Adhesion G-protein coupled receptor G6 (ADGRG6) in Homo sapiens

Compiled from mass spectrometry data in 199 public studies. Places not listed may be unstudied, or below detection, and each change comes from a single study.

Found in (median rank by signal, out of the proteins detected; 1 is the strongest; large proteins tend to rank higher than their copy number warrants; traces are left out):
  blood plasma — rank 420 of 880 (6 studies, 110 to 710)
  NCI-H1568 cells — rank 1200 of 7200 (1 study)
  feces — rank 360 of 610 (1 study)
  amniotic fluid — rank 640 of 1700 (2 studies, 630 to 640)
  bile — rank 750 of 2000 (2 studies, 620 to 880)
  MelJuSo cells — rank 1400 of 6700 (1 study)
  tear fluid — rank 990 of 2700 (6 studies, 570 to 2000)
  H226 cells — rank 1200 of 3100 (1 study)
  tear fluid and conjunctival cells — rank 740 of 1100 (1 study)
  bronchoalveolar lavage fluid — rank 1100 of 2000 (1 study)
  surgical drain fluid — rank 1100 of 1700 (1 study)
  urine — rank 1100 of 1700 (2 studies, 670 to 1600)
  Huh7 cells — rank 2500 of 7900 (6 studies, 1000 to 4000)
  LNCaP cells — rank 2200 of 6000 (7 studies, 1100 to 4100)
  NCI-H2030 cells — rank 2400 of 6200 (1 study)
  DU145 cells — rank 2700 of 6200 (2 studies, 2300 to 3200)
  cholangiocytes — rank 3000 of 7500 (1 study)
  MIA PaCa-2 cells — rank 2800 of 6100 (7 studies, 2300 to 3600)
  MCF7 cells — rank 2900 of 6400 (7 studies, 750 to 4500)
  PC-3 cells — rank 3500 of 9000 (1 study)
  PNT1A cells — rank 2700 of 5300 (1 study)
  prostate cancer cells — rank 3400 of 8400 (2 studies, 220 to 6500)
  HepG2 cells — rank 3300 of 7800 (9 studies, middle half 2900 to 3600)
  Huh7 cells (Homo sapiens with SARS coronavirus) — rank 3100 of 6500 (1 study)
  A549-ACE2 cells — rank 3100 of 6300 (1 study)
  PANC-1 cells — rank 3500 of 7800 (3 studies, 2800 to 5400)
  Huh7 cells (Homo sapiens with Severe acute respiratory syndrome coronavirus 2) — rank 3500 of 7600 (1 study)
  K029A cells — rank 3300 of 6600 (1 study)
  endothelial colony forming cells — rank 3900 of 8300 (1 study)
  WM239A cells — rank 3600 of 7200 (1 study)
  ovarian clear cell carcinoma cells — rank 3400 of 6100 (1 study)
  A549-ACE2 cells (Homo sapiens with Severe acute respiratory syndrome coronavirus 2) — rank 3500 of 6300 (1 study)
  pancreatic duct-like organoids — rank 2900 of 4200 (1 study)
  A549 cells — rank 3900 of 7300 (14 studies, middle half 3400 to 4400)
  KM12 cells — rank 3000 of 4300 (1 study)
  HUVEC-CS cells — rank 3500 of 5900 (1 study)
  HUVEC — rank 4300 of 8500 (3 studies, 3200 to 5000)
  SU.86.86 cells — rank 4200 of 7900 (1 study)
  LM3 cells — rank 3400 of 5300 (1 study)
  organotypic epidermis — rank 3900 of 6700 (1 study)
  OVCAR-8 cells — rank 3900 of 6600 (1 study)
  Panc 10.05 cells — rank 3600 of 5500 (1 study)
  colon organoids — rank 4200 of 7500 (1 study)
  Calu-3 cells — rank 4200 of 7400 (1 study)
  SNU-C5 cells (Homo sapiens with Escherichia coli) — rank 4700 of 9100 (1 study)
  SNU-C5 cells — rank 4400 of 8000 (1 study)
  aortic smooth muscle cells — rank 3600 of 5300 (1 study)
  MCF10A cells — rank 4400 of 7800 (2 studies, 2600 to 6100)
  N/TERT-1 keratinocytes — rank 4100 of 6900 (1 study)
  A549 cells (Homo sapiens with Simian adenovirus Y25 with Severe acute respiratory syndrome coronavirus 2) — rank 4000 of 6400 (1 study)
  MDA-MB-231 cells — rank 4000 of 6400 (2 studies, 1700 to 6300)
  kidney endothelial cells — rank 4700 of 8500 (1 study)
  brain endothelial cells — rank 4800 of 8500 (1 study)
  HEK293 cells — rank 4900 of 8400 (4 studies, 1200 to 5700)
  MDA-MB-468 cells — rank 5500 of 11000 (1 study)
  brain microvascular endothelial cells — rank 4300 of 6500 (2 studies, 3700 to 5000)
  placenta barrier model — rank 4600 of 7200 (1 study)
  H1299 cells — rank 4700 of 7500 (2 studies, 4600 to 4800)
  Calu-3 cells (Homo sapiens with Severe acute respiratory syndrome coronavirus 2) — rank 4700 of 7400 (2 studies, 4400 to 4900)
  Huh7 cells (Homo sapiens with MERS coronavirus) — rank 4600 of 6900 (1 study)
  SK-MEL-2 cells — rank 4600 of 6600 (1 study)
  lung endothelial cells — rank 5200 of 8500 (1 study)
  293T cells (Homo sapiens with Severe acute respiratory syndrome coronavirus 2) — rank 4900 of 7600 (1 study)
  293T cells — rank 4900 of 7600 (1 study)
  A549 cells (Homo sapiens with Influenza A virus) — rank 5400 of 8800 (2 studies, 4500 to 6300)
  SK-MEL-28 cells — rank 6000 of 11000 (1 study)
  Caco-2 cells (Homo sapiens with Severe acute respiratory syndrome coronavirus 2) — rank 5000 of 7400 (1 study)
  Caco-2 cells — rank 5000 of 7400 (1 study)
  cardiac endothelial cells — rank 5400 of 8400 (1 study)
  hESC-derived organoids — rank 5000 of 7200 (1 study)
  embryonic stem cells — rank 5700 of 9000 (1 study)
  urothelial cells (Homo sapiens with BK polyomavirus) — rank 5200 of 7500 (1 study)
  embryoid bodies — rank 5700 of 9000 (1 study)
  HCT116 cells — rank 5600 of 8400 (4 studies, 4500 to 6500)
  aortic endothelial cells — rank 5900 of 8600 (1 study)

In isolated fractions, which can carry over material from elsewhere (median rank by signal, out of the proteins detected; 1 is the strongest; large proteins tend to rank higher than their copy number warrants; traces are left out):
  MIA PaCa-2 cells, cell surface — rank 110 of 1300 (1 study)
  A549 cells, culture medium — rank 170 of 2900 (2 studies, 110 to 220)
  MIA PaCa-2 cells, culture medium — rank 200 of 2500 (3 studies, 72 to 340)
  amniotic fluid, extracellular vesicles — rank 340 of 4100 (2 studies, 320 to 350)
  HaCaT cells, cell surface — rank 180 of 1100 (1 study)
  KM12L4a cells, culture medium — rank 280 of 2700 (1 study)
  blood plasma, depleted of abundant proteins — rank 190 of 1100 (5 studies, 91 to 470)
  H1975 cells, culture medium — rank 160 of 640 (1 study)
  BxPC-3 cells, culture medium — rank 310 of 2600 (1 study)
  1411H cells, culture medium — rank 210 of 990 (1 study)
  blood plasma, perchloric acid-soluble fraction — rank 180 of 660 (1 study)
  HCT116 cells, culture medium — rank 330 of 2400 (2 studies, 180 to 480)
  brain microvascular endothelial cells, culture medium — rank 280 of 1700 (1 study)
  LS1034 cells, culture medium — rank 530 of 5700 (1 study)
  LNCaP cells, extracellular vesicles — rank 460 of 3800 (1 study)
  RKO cells, culture medium — rank 360 of 2200 (1 study)
  ASC52telo cells, extracellular vesicles — rank 470 of 3700 (1 study)
  OVCAR-8 cells, cell surface — rank 300 of 1300 (1 study)
  PANC-1 cells, cell surface — rank 340 of 1400 (1 study)
  Caco-2 cells, culture medium — rank 420 of 2200 (1 study)
  A549 cells, early endosomes (Homo sapiens with Influenza A virus) — rank 790 of 7400 (1 study)
  PANC-1 cells, culture medium — rank 380 of 1600 (3 studies, 68 to 400)
  pancreatic cancer cell lines, culture medium — rank 600 of 2900 (2 studies, 190 to 1000)
  A549 cells, late endosomes (Homo sapiens with Influenza A virus) — rank 1000 of 7200 (1 study)
  PANC-1 cells, extracellular vesicles — rank 590 of 2500 (1 study)
  lung cancer cell lines, culture medium — rank 810 of 4100 (1 study)
  bronchial epithelial cells, mucus — rank 850 of 4000 (1 study)
  Huh7 cells, nucleus — rank 930 of 4200 (1 study)
  Huh7 cells, cytoplasm — rank 1100 of 5700 (1 study)
  colorectal cancer organoids, culture medium — rank 920 of 3700 (1 study)
  HNSCC cell lines, culture medium — rank 840 of 3000 (1 study)
  nasal epithelial cells, mucus — rank 1000 of 4000 (1 study)

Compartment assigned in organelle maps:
  plasma membrane — A549 cells

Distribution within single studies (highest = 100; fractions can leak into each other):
  biliary tract cancer cell lines 100, pancreas cancer cell lines 44, upper aerodigestive tract cancer cell lines 35, esophagus cancer cell lines 33, down to haematopoietic and lymphoid cancer cell lines 7
  HCC1569 cells 100, LCC2 cells 89, HCC70 cells 70, MCF7 cells 65, down to HCC1187 cells 32
  HCC38 cells 100, HCC1143 cells 53, MCF7 cells 37, BT-20 cells 24, down to MDA-MB-157 cells 13
  SUM185PE cells 100, HCC1599 cells 28, MDA-MB-468 cells 21, MDA-MB-231 cells 20, down to MDA-MB-453 cells 12
  SU.86.86 cells 100, KYSE-270 cells 5
  Huh7 cells 100, HepG2 cells 18, Hep3B cells 14, PLC/PRF/5 cells 6, down to SNU-387 cells 2
  MIA PaCa-2 cells 100, Panc 10.05 cells 63, PANC-1 cells 39, AsPC-1 cells 24, down to HPAC cells 1
  MCF7 cells 100, LNCaP cells 38, HepG2 cells 5, A549 cells 3, down to HEK293 cells 1

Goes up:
  gemcitabine (20 nM, 24 h) vs untreated, in human A375 melanoma cells: 1.7x (n=3)
  vemurafenib (24 h) vs untreated, in human A375 melanoma cells: 3.6x (n=3)
  dexamethasone (1 µM, 48 h) vs untreated, in human A549 lung adenocarcinoma cells: 1.8x (n=4)
  osteogenic induction for 14 days vs growth medium (day 0), control shRNA cells, in human ASC/TERT1 adipose-derived mesenchymal stem cells carrying a control shRNA vector: 1.8x (n=3)
  subarachnoid hemorrhage vs control, in cerebrospinal fluid from human patients: 1.6x (n=4)
  Torin vs DMSO, in cultured human cells (FamC set): 1.3x (n=4)
  TXNIP knockout vs non-targeting control, in serum-free conditioned medium (secretome) of human DLD1 colorectal cancer cells: 1.4x (n=3)
  embryoid body differentiation vs undifferentiated stem cells, in embryoid bodies differentiated from human HS980 embryonic stem cells vs human HS980 embryonic stem cells: 1.9x (n=3)
  BRG1 knockout after 8 months vs early time point, in human HCT116 colorectal cancer cells: 1.8x (n=2)
  auxin-induced UPF1 depletion (6 h) vs DMSO, in human HCT116 cells with auxin-inducible degron-tagged UPF1: 1.7x (n=4)
  auxin-induced UPF1 depletion (15 h) vs DMSO, in human HCT116 cells with auxin-inducible degron-tagged UPF1: 1.7x (n=5)
  auxin-induced UPF1 depletion (18 h) vs DMSO, in human HCT116 cells with auxin-inducible degron-tagged UPF1: 1.7x (n=5)
  auxin-induced UPF1 depletion (24 h) vs DMSO, in human HCT116 cells with auxin-inducible degron-tagged UPF1: 2.2x (n=4)
  ATP5F1B knockout vs wild type, in human HEK293 cells: 2x (n=3)
  LYN knockout vs wild type, in secreted proteins in serum-free conditioned medium of human HS-5 bone marrow stromal cells: quantified only in LYN KO (n=3)
  NCGC-6782 (1 µM, 24 h) vs DMSO, in human HT-1080 cells: 2.3x (n=4)
  25 µM mitragynine (24 h) vs DMSO vehicle, in human HT-29 colorectal adenocarcinoma cells: 1.8x (n=5)
  50 µM mitragynine (24 h) vs DMSO vehicle, in human HT-29 colorectal adenocarcinoma cells: 2.9x (n=5)
  15 h (M/early G1) vs 0 h after release from palbociclib arrest, in human hTERT-RPE-1 cells synchronised with palbociclib: 1.5x (n=2)
  10 mM FAC vs untreated, in human Huh7 hepatoma cells: 1.5x (n=4)
  10 mM FAC with copper vs untreated, in human Huh7 hepatoma cells: 1.6x (n=4)
  DMAG-17 (3 days) vs untreated, in proliferative early-passage human IMR90 lung fibroblasts: 2.4x (n=3)
  iPSC-derived endothelial cells (day 21) vs undifferentiated iPSCs, in human iPSC-derived endothelial cells vs human induced pluripotent stem cells: quantified only in iEC (n=3)
  day 11 of differentiation vs day 0 iPSCs, in human Ff-I01 iPSCs differentiated into hepatocyte-like cells in 2D culture: 2x (n=3)
  day 13 of differentiation vs day 0 iPSCs, in human Ff-I01 iPSCs differentiated into hepatocyte-like cells in 2D culture: 3.6x (n=3)
  day 21 of differentiation vs day 0 iPSCs, in human Ff-I01 iPSCs differentiated into hepatocyte-like cells in 2D culture: 3.8x (n=3)
  basal-out suspension culture vs Matrigel culture, both in differentiation medium for 6 days, in human jejunal enteroids derived from adult stem cells: 18x (n=4)
  pitavastatin (24 h) vs DMSO, in BRAF-inhibitor resistant cells, in human K029A melanoma cells: 1.6x (n=3)
  A-83-01 vs no inhibitor, both with TGFb, in human LX2 hepatic stellate cells: 1.6x (n=3)
  co-culture with neural progenitor cells vs spheroids alone, in human MCF-7 breast cancer cells FACS-sorted from 3D spheroids: 1.6x (n=4)
  long-term estrogen-deprived (LTED) cells in their own estrogen-free medium vs parental cells in normal medium, in human MCF7 breast cancer cells: 1.6x (n=3)
  long-term estrogen deprivation vs parental regular medium, in human MCF7 breast cancer cells: 1.9x (n=3)
  WEHI-092 (10 µM, 24 h) vs DMSO, in human MDA-MB-231 breast cancer cells: 1.8x (n=5)
  WEHI-092 (24 h) vs DMSO, in human MDA-MB-231 breast cancer cells: 1.8x (n=5)
  RMC-7977 (168 h) vs DMSO, in human PANC-1 pancreatic cancer cells: 1.8x (n=3)
  recipients 4 weeks after transplantation vs donors before transplantation, in urine of people in living kidney transplantation: 1.7x (n=23)
  100 mM ethanol for 48 h vs untreated, in human VL-17A cells (HepG2 derivative overexpressing alcohol dehydrogenase and CYP2E1): 1.8x (n=5)

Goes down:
  22Rv1 prostate cancer cells vs benign RWPE-1 cells, both in MEM, in human 22Rv1 prostate cancer cells vs human RWPE-1 benign prostate epithelial cells: 1.9x (n=3)
  actinomycin D + nutlin-3a vs untreated, in human A549 lung carcinoma cells (lysate): 2.7x (n=3)
  PR8 wild-type influenza A virus infection vs mock, in human A549 cells: quantified only in mock (n=6)
  influenza A virus infection (18 h) vs mock, in human A549 cells: 2.2x (n=3)
  nsp15 H235A EndoU mutant vs wild-type SARS-CoV-2 (72 h), in human stem cell-derived lung alveolar type II epithelial cells: 1.6x (n=3)
  nsp15 K290A EndoU mutant vs wild-type SARS-CoV-2 (72 h), in human stem cell-derived lung alveolar type II epithelial cells: 1.9x (n=3)
  about 31-33 weeks vs about 20 weeks of gestation, in albumin-depleted amniotic fluid from pregnant women: 1.3x (n=7)
  term vs second trimester gestation, in extracellular vesicles isolated from human amniotic fluid: 2.1x (n=6)
  osteogenic induction for 14 days vs growth medium (day 0), mock control cells, in human ASC/TERT1 adipose-derived mesenchymal stem cells carrying an empty vector: 2.1x (n=3)
  4 months after COVID-19 vs acute phase, in serum from human adults depleted of abundant proteins: 1.6x (n=16)
  SARS-CoV-2 infection (24 h) vs mock, in human Calu-3 cells: 1.7x (n=3)
  BI03058451 (1 µM, 24 h) vs DMSO, in human HEK293 cells: 1.4x (n=3)
  CC-885 (1 µM, 24 h) vs DMSO, in human HEK293 cells: 1.4x (n=3)
  hypoxia (1% O2, 1 week) vs normoxia (21% O2), in human HEK293 wild-type cells: 2x (n=3)
  narciclasine (24 h) vs DMSO, in human HMC3 microglial cells: 1.8x (n=3)
  MERS-CoV infection (24 h) vs mock, in human Huh7 hepatoma cells: 1.5x (n=3)
  Zika virus infection vs mock, in empty-vector control cells, in human Huh7.5 hepatoma cells transduced with lentivirus: 1.7x (n=4)
  replicative senescent vs proliferative, in NP-40-insoluble fraction of human IMR90 lung fibroblasts: 4x (n=4)
  replicative senescent vs proliferative, both ATP-supplemented, in NP-40-insoluble fraction of human IMR90 lung fibroblasts: 6.3x (n=4)
  replicative senescent vs proliferative, in NP-40-soluble fraction of human IMR90 lung fibroblasts: 2.7x (n=4)
  replicative senescent vs proliferative, both ATP-supplemented, in NP-40-soluble fraction of human IMR90 lung fibroblasts: 2.4x (n=4)
  replicative senescent vs proliferative, in total lysate of human IMR90 lung fibroblasts: 2.8x (n=4)
  Inflachromene (5 days) vs untreated, in proliferative early-passage human IMR90 lung fibroblasts: 2x (n=3)
  serum starvation (0.01% FBS, 1 day) vs complete medium, in proliferative early-passage human IMR90 lung fibroblasts: 1.9x (n=3)
  hydrogen peroxide (2 h, lysed 24 h later) vs untreated, in proliferative early-passage human IMR90 lung fibroblasts: 2.4x (n=3)
  replicative senescent vs proliferative cells, in human IMR90 lung fibroblasts: 2x (n=4)
  replicative senescence vs proliferative cells, in human IMR90 lung fibroblasts: 2.5x (n=4)
  replicative senescence vs proliferative, in human IMR90 lung fibroblasts: 1.9x (n=4)
  replicative senescence vs proliferative, both treated with 8 uM Bortezomib for 4 h, in human IMR90 lung fibroblasts: 2x (n=4)
  chronic BRAF-inhibitor resistant vs parental, both DMSO-treated, in human K029A melanoma cells: 2.7x (n=3)
  pitavastatin plus GGPP vs pitavastatin alone, in BRAF-inhibitor resistant cells, in human K029A melanoma cells: 1.6x (n=3)
  10 nM R1881 vs ethanol vehicle, in human LNCaP cells grown in charcoal-stripped serum medium: 4.5x (n=3)
  compound T (48 h) vs DMSO, in human LNCaP cells: 2x (n=3)
  squamous cell carcinoma vs adenocarcinoma, in early-stage non-small cell lung cancer tumours: 1.4x (n=32)
  large cell neuroendocrine carcinoma vs adenocarcinoma, in early-stage non-small cell lung cancer tumours: 1.8x (n=10)
  palbociclib (7 days) vs DMSO, in serum-containing medium, in human MDA-MB-231 breast cancer cells: 1.4x (n=2)
  palbociclib (7 days) vs DMSO, in serum-free culture medium of human MDA-MB-231 breast cancer cells: 2.4x (n=3)
  IFN-γ (24 h) vs no IFN-γ, both with negative control siRNA, in human NCI-H1944 lung adenocarcinoma cells: 1.6x (n=3)
  IFN-γ (48 h) vs no IFN-γ, both with negative control siRNA, in human NCI-H1944 lung adenocarcinoma cells: 2.2x (n=3)
  IFN-γ (48 h) vs no IFN-γ, both with PTP4A1 siRNA, in human NCI-H1944 lung adenocarcinoma cells: 1.3x (n=3)
  5 uM brequinar (7 days) vs DMSO, in human PaTu-8902 pancreatic cancer cells: 1.5x (n=3)
  PC3 prostate cancer cells vs benign RWPE-1 cells, both in MEM, in human PC3 prostate cancer cells vs human RWPE-1 benign prostate epithelial cells: 1.6x (n=3)
  compound T (48 h) vs DMSO, in human PC3 cells: 2.2x (n=3)
  KSFM vs MEM culture medium in RWPE-1 cells, in human RWPE-1 benign prostate epithelial cells: 1.8x (n=3)
  differentiation for 10 days vs undifferentiated, wild type, in human SH-SY5Y neuroblastoma cells: 3x (n=3)
  postoperative leakage vs no leakage, day 3 after surgery, in postoperative abdominal drain fluid from patients after pancreatic surgery: 2x (n=14)
  1 mM glyoxal (48 h) vs untreated, in primary human umbilical vein endothelial cells (HUVEC) cultured in vitro: 1.9x (n=4)

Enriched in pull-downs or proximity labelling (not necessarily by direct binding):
  HA-calnexin pull-down vs HA tag alone, mock-infected, in anti-HA pull-downs from human A549 cells constitutively expressing HA-tagged proteins: quantified only in CNX mock (n=4)
  CD9-TurboID vs cytosolic TurboID, 30 min biotin, in streptavidin pull-downs of biotinylated proteins from CD9-knockout human A549 lung epithelial cells: quantified only in CD9 uninfected 30 min (n=3)
  CD9-TurboID vs cytosolic TurboID, 60 min biotin, in streptavidin pull-downs of biotinylated proteins from CD9-knockout human A549 lung epithelial cells: quantified only in CD9 uninfected 60 min (n=3)
  CD9-TurboID vs cytosolic TurboID, 240 min biotin, in streptavidin pull-downs of biotinylated proteins from CD9-knockout human A549 lung epithelial cells: quantified only in CD9 uninfected 240 min (n=3)
  anti-PD-L1 proximity biotinylation pull-down vs IgG1 isotype control, in streptavidin pull-downs of surface proximity-biotinylated proteins from human BLM melanoma cells: 3.7x (n=3)
  OxPAPC liposome pull-down vs PAPC liposome pull-down, CHAPS eluate, in streptavidin-bead pull-downs from pooled human blood plasma: 2.1x (n=3)
  biotinylated glycoproteins vs non-biotinylated background, parental cells, in culture medium of human 293T cells: 6.6x (n=4)
  biotinylated glycoproteins vs non-biotinylated background, parental cells, in cell surface of human 293T cells: 41x (n=4)
  biotinylated glycoproteins vs non-biotinylated background, TECPR2 mutant cells, in cell surface of human 293T cells: 81x (n=4)
  mEGFP-SEC22B pull-down vs mEGFP alone pull-down, in GFP-Trap pull-downs from lentivirally transduced human HUVECs: 11x (n=3)
  ZDHHC20(Y181G) vs wild-type ZDHHC20, both labelled with 18-Bz probe, in probe-labelled, click-enriched proteins from human PANC-1 cells overexpressing ZDHHC20: quantified only in Y181G mutant (n=4)
  HILPDA-TurboID pull-down vs NES-TurboID pull-down, in streptavidin pull-downs from human RCC4 clear cell renal carcinoma cells expressing TurboID fusions: quantified only in HILPDA bait (n=2)
  StcE E447D pull-down vs unenriched lysate, in StcE E447D mucin pull-downs from human SK-BR-3 breast cancer cell lysate vs human SK-BR-3 breast cancer cell lysate: 300x (n=3)

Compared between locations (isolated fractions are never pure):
  extracellular vesicles vs neat plasma, in Homo sapiens blood plasma: 4.8x lower (n=2, technical repeats)

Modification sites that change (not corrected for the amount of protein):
  S1168 phosphorylation (Q86SQ4): cisplatin for 24 h vs untreated, V5-CT45 cells, in human OVCAR5 ovarian cancer cells: 2.4x higher (n=4)
  S1180 phosphorylation (Q86SQ4): vvDD-IL2 vaccinia virus infection vs mock, in human PANC-1 pancreatic carcinoma cells: 1.6x higher (n=4)
  S1189 phosphorylation (Q86SQ4): 10% serum (10 min) vs untreated, in human ML-1 cells: 1.6x higher (n=4)
  S1195 phosphorylation (Q86SQ4): HBSS starvation (1 h) vs fed DMEM, in human A549 cells: 1.8x lower (n=6)
  S1199 phosphorylation (Q86SQ4): hypoxia and glucose deprivation vs normoxia and glucose-replete, in human T24 bladder cancer cells: 2.5x lower (n=3)
  T1147 phosphorylation (Q86SQ4): DYRK1A(WT)-SFB overexpression vs parental, in human RPE-1 retinal pigment epithelial cells: 1.4x lower (n=4)
  T1147 phosphorylation (Q86SQ4): kinase-dead DYRK1A(K188R)-SFB vs wild-type DYRK1A-SFB overexpression, in human RPE-1 retinal pigment epithelial cells: 2.2x higher (n=4)
  Y1172 tyrosine phosphorylation (Q86SQ4): CSK inhibitor (15 min) vs DMSO, in human HBL1 B-cell lymphoma cells: 1.5x lower (n=3)
  Y1196 phosphotyrosine (Q86SQ4): ETC-159 (56 h) vs vehicle, in orthotopic xenograft tumours of human HPAF-II pancreatic cancer cells in NSG mice: 1.9x higher (n=5)